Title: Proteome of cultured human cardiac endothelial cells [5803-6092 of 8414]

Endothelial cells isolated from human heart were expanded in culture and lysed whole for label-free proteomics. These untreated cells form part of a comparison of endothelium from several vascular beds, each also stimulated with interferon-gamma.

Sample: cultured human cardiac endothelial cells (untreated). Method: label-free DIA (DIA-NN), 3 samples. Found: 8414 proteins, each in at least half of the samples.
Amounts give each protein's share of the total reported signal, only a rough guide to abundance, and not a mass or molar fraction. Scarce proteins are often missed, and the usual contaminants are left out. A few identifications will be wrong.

5803. RHBDD2 [Q6NTF9] | 7.3 ppm
5804. MILR1 [Q7Z6M3] | 7.3 ppm
5805. EDEM2 [Q9BV94] | 7.3 ppm
5806. JAG1 [P78504] | 7.3 ppm
5807. HSP90AA5P [Q58FG0] | 7.3 ppm
5808. C19orf12 [Q9NSK7] | 7.2 ppm
5809. TECPR2 [O15040] | 7.2 ppm
5810. CLDND1 [Q9NY35] | 7.2 ppm
5811. TASOR [Q9UK61] | 7.2 ppm
5812. MGAT4B [Q9UQ53] | 7.2 ppm
5813. MED8 [Q96G25] | 7.2 ppm
5814. KCTD21 [Q4G0X4] | 7.2 ppm
5815. RRM2 [P31350] | 7.2 ppm
5816. DUS2 [Q9NX74] | 7.2 ppm
5817. D2HGDH [Q8N465] | 7.2 ppm
5818. FDX2 [Q6P4F2] | 7.2 ppm
5819. KHNYN [O15037] | 7.2 ppm
5820. KIAA1549L [Q6ZVL6] | 7.2 ppm
5821. PTPN2 [P17706] | 7.2 ppm
5822. CTDSP1 [Q9GZU7] | 7.2 ppm
5823. MON1B [Q7L1V2] | 7.2 ppm
5824. EMC9 [Q9Y3B6] | 7.2 ppm
5825. CDKAL1 [Q5VV42] | 7.2 ppm
5826. KYAT1 [Q16773] | 7.2 ppm
5827. FLCN [Q8NFG4] | 7.2 ppm
5828. PCF11 [O94913] | 7.2 ppm
5829. RALGPS2 [Q86X27] | 7.2 ppm
5830. RIPK3 [Q9Y572] | 7.1 ppm
5831. PNKD [Q8N490] | 7.1 ppm
5832. DTX3L [Q8TDB6] | 7.1 ppm
5833. ANKRD40 [Q6AI12] | 7.1 ppm
5834. GPR180 [Q86V85] | 7.1 ppm
5835. ELAVL2 [Q12926] | 7.1 ppm
5836. MLF2 [Q15773] | 7.1 ppm
5837. INO80E [Q8NBZ0] | 7.1 ppm
5838. VCAM1 [P19320] | 7.1 ppm
5839. C5orf24 [Q7Z6I8] | 7.1 ppm
5840. MUL1 [Q969V5] | 7.1 ppm
5841. PARD3 [Q8TEW0] | 7.1 ppm
5842. PTPRD [P23468] | 7.1 ppm
5843. SPEN [Q96T58] | 7.1 ppm
5844. SMG7 [Q92540] | 7.1 ppm
5845. NRGN [Q92686] | 7.1 ppm
5846. WDR59 [Q6PJI9] | 7.1 ppm
5847. CD274 [Q9NZQ7] | 7.1 ppm
5848. LMF1 [Q96S06] | 7.1 ppm
5849. DTNB/DTNA [O60941] | 7.1 ppm
5850. MLXIP [Q9HAP2] | 7.1 ppm
5851. MBD1 [Q9UIS9] | 7.1 ppm
5852. L2HGDH [Q9H9P8] | 7.1 ppm
5853. CDKN2AIPNL [Q96HQ2] | 7.1 ppm
5854. TMEM175 [Q9BSA9] | 7.1 ppm
5855. CUEDC2 [Q9H467] | 7.1 ppm
5856. OARD1 [Q9Y530] | 7.1 ppm
5857. TAPBPL [Q9BX59] | 7.1 ppm
5858. INTS15 [Q96N11] | 7.1 ppm
5859. ZNF330 [Q9Y3S2] | 7.1 ppm
5860. ZDHHC8 [Q9ULC8] | 7.1 ppm
5861. F2R [P25116] | 7.1 ppm
5862. KDELR1 [P24390] | 7.1 ppm
5863. GRAMD4 [Q6IC98] | 7.1 ppm
5864. SMARCD1 [Q96GM5] | 7.1 ppm
5865. SLC38A1 [Q9H2H9] | 7 ppm
5866. AAR2 [Q9Y312] | 7 ppm
5867. PRKD1 [Q15139] | 7 ppm
5868. CCNH [P51946] | 7 ppm
5869. MMADHC [Q9H3L0] | 7 ppm
5870. BMP1 [P13497] | 7 ppm
5871. CAAP1 [Q9H8G2] | 7 ppm
5872. STK11 [Q15831] | 7 ppm
5873. ZC3H13 [Q5T200] | 7 ppm
5874. NUS1 [Q96E22] | 7 ppm
5875. FBXO38 [Q6PIJ6] | 7 ppm
5876. ETNK1 [Q9HBU6] | 7 ppm
5877. XYLB [O75191] | 7 ppm
5878. LRIG1 [Q96JA1] | 7 ppm
5879. ZFP36L2 [P47974] | 7 ppm
5880. ASDURF [L0R819] | 7 ppm
5881. COMTD1 [Q86VU5] | 7 ppm
5882. RNF167 [Q9H6Y7] | 7 ppm
5883. MED12 [Q93074] | 7 ppm
5884. PACSIN3 [Q9UKS6] | 7 ppm
5885. ITPK1 [Q13572] | 7 ppm
5886. SPIN1 [Q9Y657] | 7 ppm
5887. TOP2A [P11388] | 7 ppm
5888. RHBDF1 [Q96CC6] | 7 ppm
5889. CDK16 [Q00536] | 6.9 ppm
5890. NDEL1 [Q9GZM8] | 6.9 ppm
5891. ID1 [P41134] | 6.9 ppm
5892. COX16 [Q9P0S2] | 6.9 ppm
5893. TAF5 [Q15542] | 6.9 ppm
5894. TCN2 [P20062] | 6.9 ppm
5895. ATG2B [Q96BY7] | 6.9 ppm
5896. RIN1 [Q13671] | 6.9 ppm
5897. FOSL1 [P15407] | 6.9 ppm
5898. PRKCI [P41743] | 6.9 ppm
5899. RABL2A/RABL2B [Q9UBK7] | 6.9 ppm
5900. SQLE [Q14534] | 6.9 ppm
5901. MGME1 [Q9BQP7] | 6.9 ppm
5902. TYW5 [A2RUC4] | 6.9 ppm
5903. DMXL1 [Q9Y485] | 6.9 ppm
5904. ST7 [Q9NRC1] | 6.9 ppm
5905. PRKAR1B [P31321] | 6.9 ppm
5906. IFT140 [Q96RY7] | 6.9 ppm
5907. TNRC6B [Q9UPQ9] | 6.9 ppm
5908. CDK19 [Q9BWU1] | 6.9 ppm
5909. BLOC1S5 [Q8TDH9] | 6.9 ppm
5910. SLC23A2 [Q9UGH3] | 6.9 ppm
5911. RAB6B [Q9NRW1] | 6.9 ppm
5912. RPS6KA1 [Q15418] | 6.9 ppm
5913. TIMP3 [P35625] | 6.9 ppm
5914. FBXO21 [O94952] | 6.8 ppm
5915. SAMD9L [Q8IVG5] | 6.8 ppm
5916. MPZL2 [O60487] | 6.8 ppm
5917. OSBPL1A [Q9BXW6] | 6.8 ppm
5918. THUMPD3 [Q9BV44] | 6.8 ppm
5919. ANKRD54 [Q6NXT1] | 6.8 ppm
5920. STX17 [P56962] | 6.8 ppm
5921. ZWILCH [Q9H900] | 6.8 ppm
5922. ASB9 [Q96DX5] | 6.8 ppm
5923. FKRP [Q9H9S5] | 6.8 ppm
5924. GDAP1 [Q8TB36] | 6.8 ppm
5925. ZEB1 [P37275] | 6.8 ppm
5926. TDRD7 [Q8NHU6] | 6.8 ppm
5927. CYB561A3 [Q8NBI2] | 6.8 ppm
5928. SETD1A [O15047] | 6.8 ppm
5929. ARHGEF37 [A1IGU5] | 6.8 ppm
5930. RBPMS2/RBPMS [Q6ZRY4] | 6.8 ppm
5931. TMEM51 [Q9NW97] | 6.8 ppm
5932. CHST1 [O43916] | 6.8 ppm
5933. SERPINF1 [P36955] | 6.8 ppm
5934. TUBGCP5 [Q96RT8] | 6.8 ppm
5935. MREG [Q8N565] | 6.8 ppm
5936. NUP42 [O15504] | 6.8 ppm
5937. CCNDBP1 [O95273] | 6.8 ppm
5938. SH2B3 [Q9UQQ2] | 6.8 ppm
5939. TNFRSF1A [P19438] | 6.8 ppm
5940. OLFML3 [Q9NRN5] | 6.8 ppm
5941. EHBP1 [Q8NDI1] | 6.8 ppm
5942. NOL3 [O60936] | 6.8 ppm
5943. PLEKHG5 [O94827] | 6.8 ppm
5944. HDAC3 [O15379] | 6.8 ppm
5945. RAB30 [Q15771] | 6.8 ppm
5946. CMC4 [P56277] | 6.8 ppm
5947. SYF2 [O95926] | 6.8 ppm
5948. MME [P08473] | 6.8 ppm
5949. TSPYL1 [Q9H0U9] | 6.8 ppm
5950. GMEB2 [Q9UKD1] | 6.8 ppm
5951. TPBG [Q13641] | 6.8 ppm
5952. MEST [Q5EB52] | 6.7 ppm
5953. SMAD5 [Q99717] | 6.7 ppm
5954. WWC3 [Q9ULE0] | 6.7 ppm
5955. ZCCHC3 [Q9NUD5] | 6.7 ppm
5956. IL33 [O95760] | 6.7 ppm
5957. THEM4 [Q5T1C6] | 6.7 ppm
5958. WIZ [O95785] | 6.7 ppm
5959. PRUNE2 [Q8WUY3] | 6.7 ppm
5960. POMK [Q9H5K3] | 6.7 ppm
5961. MKNK1 [Q9BUB5] | 6.7 ppm
5962. SEPTIN5 [Q99719] | 6.7 ppm
5963. CABLES1 [Q8TDN4] | 6.7 ppm
5964. CERS5 [Q8N5B7] | 6.7 ppm
5965. FBXO4 [Q9UKT5] | 6.7 ppm
5966. SLC25A17 [O43808] | 6.7 ppm
5967. CD200 [P41217] | 6.7 ppm
5968. AFF4 [Q9UHB7] | 6.7 ppm
5969. THNSL1 [Q8IYQ7] | 6.7 ppm
5970. PLPP6 [Q8IY26] | 6.7 ppm
5971. RASAL2 [Q9UJF2] | 6.7 ppm
5972. CHST12 [Q9NRB3] | 6.7 ppm
5973. SMARCAL1 [Q9NZC9] | 6.7 ppm
5974. TEAD4 [Q15561] | 6.7 ppm
5975. LYSMD3 [Q7Z3D4] | 6.7 ppm
5976. TSEN34 [Q9BSV6] | 6.7 ppm
5977. SMURF1 [Q9HCE7] | 6.7 ppm
5978. GORASP1 [Q9BQQ3] | 6.7 ppm
5979. FAM219A [Q8IW50] | 6.7 ppm
5980. TBC1D7 [Q9P0N9] | 6.7 ppm
5981. FBXL20 [Q96IG2] | 6.7 ppm
5982. MORF4L2 [Q15014] | 6.7 ppm
5983. AK5 [Q9Y6K8] | 6.6 ppm
5984. CYBC1 [Q9BQA9] | 6.6 ppm
5985. UQCC4 [Q4G0I0] | 6.6 ppm
5986. TEX2 [Q8IWB9] | 6.6 ppm
5987. MED22 [Q15528] | 6.6 ppm
5988. FBXO44 [Q9H4M3] | 6.6 ppm
5989. WAC [Q9BTA9] | 6.6 ppm
5990. ERCC6L [Q2NKX8] | 6.6 ppm
5991. NAA38 [Q9BRA0] | 6.6 ppm
5992. MTCL1 [Q9Y4B5] | 6.6 ppm
5993. CENPB [P07199] | 6.6 ppm
5994. SVBP [Q8N300] | 6.6 ppm
5995. PICK1 [Q9NRD5] | 6.6 ppm
5996. SLC25A32 [Q9H2D1] | 6.6 ppm
5997. ABCB10 [Q9NRK6] | 6.6 ppm
5998. GABPB1 [Q06547] | 6.6 ppm
5999. WBP4 [O75554] | 6.6 ppm
6000. ITPKC [Q96DU7] | 6.6 ppm
6001. HOPX [Q9BPY8] | 6.6 ppm
6002. SDE2 [Q6IQ49] | 6.6 ppm
6003. YRDC [Q86U90] | 6.6 ppm
6004. TACSTD2 [P09758] | 6.6 ppm
6005. BOLA3 [Q53S33] | 6.5 ppm
6006. HEMK2 [Q9Y5N5] | 6.5 ppm
6007. RHBDF2 [Q6PJF5] | 6.5 ppm
6008. CTCF [P49711] | 6.5 ppm
6009. ALS2 [Q96Q42] | 6.5 ppm
6010. CDKN2C [P42773] | 6.5 ppm
6011. TMEM68 [Q96MH6] | 6.5 ppm
6012. ZNF609 [O15014] | 6.5 ppm
6013. NUDT18 [Q6ZVK8] | 6.5 ppm
6014. OSBPL2 [Q9H1P3] | 6.5 ppm
6015. SOX17 [Q9H6I2] | 6.5 ppm
6016. IRF2BP1 [Q8IU81] | 6.5 ppm
6017. ETS1 [P14921] | 6.5 ppm
6018. CEP85 [Q6P2H3] | 6.5 ppm
6019. TBC1D8 [O95759] | 6.5 ppm
6020. CHD8 [Q9HCK8] | 6.5 ppm
6021. FAM98C [Q17RN3] | 6.5 ppm
6022. SOX18 [P35713] | 6.5 ppm
6023. DOK1 [Q99704] | 6.5 ppm
6024. POLB [P06746] | 6.5 ppm
6025. SNX24 [Q9Y343] | 6.5 ppm
6026. MYRIP [Q8NFW9] | 6.5 ppm
6027. GPN2 [Q9H9Y4] | 6.5 ppm
6028. SLC4A7 [Q9Y6M7] | 6.5 ppm
6029. ELK3 [P41970] | 6.5 ppm
6030. TAF8 [Q7Z7C8] | 6.5 ppm
6031. ADGRG1 [Q9Y653] | 6.5 ppm
6032. NOA1 [Q8NC60] | 6.5 ppm
6033. PKP4 [Q99569] | 6.5 ppm
6034. XYLT2 [Q9H1B5] | 6.5 ppm
6035. TMLHE [Q9NVH6] | 6.5 ppm
6036. FIG4 [Q92562] | 6.4 ppm
6037. DPF3 [Q92784] | 6.4 ppm
6038. RNF170 [Q96K19] | 6.4 ppm
6039. SECISBP2L [Q93073] | 6.4 ppm
6040. NCOR1 [O75376] | 6.4 ppm
6041. FCSK [Q8N0W3] | 6.4 ppm
6042. TRIM11 [Q96F44] | 6.4 ppm
6043. AP5S1 [Q9NUS5] | 6.4 ppm
6044. PEX16 [Q9Y5Y5] | 6.4 ppm
6045. NCKAP5L [Q9HCH0] | 6.4 ppm
6046. TDP1 [Q9NUW8] | 6.4 ppm
6047. ABCG2 [Q9UNQ0] | 6.4 ppm
6048. ERCC6 [Q03468] | 6.4 ppm
6049. MKI67 [P46013] | 6.4 ppm
6050. PARS2 [Q7L3T8] | 6.4 ppm
6051. ATG12 [O94817] | 6.4 ppm
6052. SDC1 [P18827] | 6.4 ppm
6053. HABP2 [Q14520] | 6.4 ppm
6054. PRR14 [Q9BWN1] | 6.4 ppm
6055. PRXL2C [Q7RTV5] | 6.4 ppm
6056. C6orf89 [Q6UWU4] | 6.4 ppm
6057. HNMT [P50135] | 6.3 ppm
6058. DPH1 [Q9BZG8] | 6.3 ppm
6059. ACD [Q96AP0] | 6.3 ppm
6060. ZFYVE9 [O95405] | 6.3 ppm
6061. TENM2 [Q9NT68] | 6.3 ppm
6062. MEGF9 [Q9H1U4] | 6.3 ppm
6063. ZNF800 [Q2TB10] | 6.3 ppm
6064. KAT7 [O95251] | 6.3 ppm
6065. ZGPAT [Q8N5A5] | 6.3 ppm
6066. DHRS11 [Q6UWP2] | 6.3 ppm
6067. POMGNT1 [Q8WZA1] | 6.3 ppm
6068. ZDHHC20 [Q5W0Z9] | 6.3 ppm
6069. ZDHHC21 [Q8IVQ6] | 6.3 ppm
6070. NUDT1 [P36639] | 6.3 ppm
6071. FZD4 [Q9ULV1] | 6.3 ppm
6072. ISG20 [Q96AZ6] | 6.3 ppm
6073. FAM20B [O75063] | 6.3 ppm
6074. SETX [Q7Z333] | 6.3 ppm
6075. FOXP1 [Q9H334] | 6.3 ppm
6076. ABHD5 [Q8WTS1] | 6.3 ppm
6077. DMAP1 [Q9NPF5] | 6.3 ppm
6078. RHBDD1 [Q8TEB9] | 6.3 ppm
6079. BIRC2 [Q13490] | 6.3 ppm
6080. EYA3 [Q99504] | 6.3 ppm
6081. POLA2 [Q14181] | 6.3 ppm
6082. MGAT5 [Q09328] | 6.2 ppm
6083. SPAG1 [Q07617] | 6.2 ppm
6084. GALNT10 [Q86SR1] | 6.2 ppm
6085. BICD1 [Q96G01] | 6.2 ppm
6086. PNMA1 [Q8ND90] | 6.2 ppm
6087. VEPH1 [Q14D04] | 6.2 ppm
6088. TAF4 [O00268] | 6.2 ppm
6089. SPIRE1 [Q08AE8] | 6.2 ppm
6090. PPM1H [Q9ULR3] | 6.2 ppm
6091. SLC38A9 [Q8NBW4] | 6.2 ppm
6092. RBM41 [Q96IZ5] | 6.2 ppm